## Mus musculus Pcnx3 (Pecanex-like protein 3)

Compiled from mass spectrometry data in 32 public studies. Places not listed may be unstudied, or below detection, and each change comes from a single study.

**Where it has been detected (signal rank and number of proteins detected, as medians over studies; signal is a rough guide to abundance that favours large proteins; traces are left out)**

  cortex | rank 2500 of 6700 (1 study)
  retina | rank 3000 of 5800 (1 study)
  hippocampus | rank 3600 of 7600 (2 studies, 3000 to 4200)
  cortical GFP-negative cells | rank 2800 of 4700 (1 study)
  striatum | rank 4100 of 8800 (1 study)
  brain | rank 4100 of 7500 (6 studies, 3100 to 6500)
  intestine | rank 4400 of 8000 (1 study)
  embryonic fibroblasts | rank 4500 of 8000 (2 studies, 3600 to 5300)
  cerebral cortex | rank 4900 of 8600 (1 study)
  lung | rank 5200 of 9700 (1 study)
  primary neurons | rank 5200 of 9200 (1 study)
  hepatoma cells | rank 5200 of 8600 (1 study)
  cortical neurons | rank 5400 of 8600 (1 study)
  fibroblasts | rank 5300 of 7900 (1 study)
  kidney | rank 6200 of 11000 (1 study)
  thalamus | rank 5700 of 8800 (1 study)
  liver | rank 6000 of 9600 (2 studies, 5500 to 6600)
  glomeruli | rank 6600 of 9700 (1 study)

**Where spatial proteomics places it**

  plasma membrane | cortical neurons

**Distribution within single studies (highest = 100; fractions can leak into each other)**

  brain 100, kidney 63, liver 53

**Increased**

  lanifibranor (30 mg/kg, 21 days) vs vehicle [liver of female Lal-/- (lysosomal acid lipase-deficient) mice]: 16x (n=4)
  early pachytene vs zygotene spermatocytes [sorted male germ cells from mouse testis]: 2x (n=3)

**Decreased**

  anti-IgM (40 h) vs naive [B cells purified from lymph nodes of adult C57BL/6 mice]: 2.6x (n=3)
  anti-IgM + anti-CD40 (40 h) vs naive [B cells purified from lymph nodes of adult C57BL/6 mice]: 2.8x (n=3)
  anti-IgM + anti-CD40 + IL-4 (40 h) vs naive [B cells purified from lymph nodes of adult C57BL/6 mice]: 2.8x (n=3)
  LPS (24 h) vs untreated, in Kdm5b knockout cells [immortalized adult-derived mouse microglial (IMG) cells]: 1.6x (n=3)

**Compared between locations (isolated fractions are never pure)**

  kidney vs brain [Mus musculus]: 1.6x lower (n=2)
  liver vs brain [Mus musculus]: 1.9x lower (n=2)

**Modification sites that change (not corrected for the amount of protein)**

  S127 phosphorylation (Q8VI59): HBSS starvation (1 h) vs fed DMEM, in ULK1-re-expressing cells [ULK1/ULK2 double knockout mouse embryonic fibroblasts]: 1.8x higher (n=5)
  S156 phosphorylation (Q8VI59): human ULK1 re-expression vs vector control, both starved in HBSS [ULK1/ULK2 double knockout mouse embryonic fibroblasts]: 8.3x higher (n=5)
  S1909 phosphorylation (Q8VI59): Ybx1 shRNA knockdown vs non-targeting shRNA [mouse Ba/F3 pro-B cells expressing JAK2 V617F]: 1.6x lower (n=4)
  S1909 phosphorylation (Q8VI59): high KCl (56 mM, 5 min) vs low KCl (5.6 mM, 5 min) [cultured hippocampal neurons from mouse embryos (DIV21)]: 1.5x lower (n=4)
  S1953 phosphorylation (Q8VI59): Ybx1 shRNA knockdown vs non-targeting shRNA [mouse Ba/F3 pro-B cells expressing JAK2 V617F]: 1.6x higher (n=4)
  S246 phosphorylation (Q8VI59): EPO vs untreated, wild-type JAK2 [mouse Ba/F3 pro-B cells expressing JAK2]: 2.9x higher (n=4)
  S287 phosphorylation (Q8VI59): JAK2 V617F vs wild-type JAK2, both untreated [mouse Ba/F3 pro-B cells expressing JAK2]: 1.8x lower (n=4)
  S287 phosphorylation (Q8VI59): full-length Fgfr2 overexpression vs GFP [mouse NMuMG mammary epithelial cells stably expressing the indicated construct]: quantified only in Fgfr2-FL (n=4)
  S392 phosphorylation (Q8VI59): HBSS starvation (1 h) vs fed DMEM, in ULK1-re-expressing cells [ULK1/ULK2 double knockout mouse embryonic fibroblasts]: 2.3x higher (n=5)